Uncharacterized protein (A0A287L026) in Hordeum vulgare

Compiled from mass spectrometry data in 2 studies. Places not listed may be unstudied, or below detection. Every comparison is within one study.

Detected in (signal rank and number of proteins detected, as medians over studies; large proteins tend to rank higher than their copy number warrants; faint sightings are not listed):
* root  #630 of 1900 (1 study)
* shoot  #830 of 1800 (1 study)
* root tip  #1600 of 3900 (1 study)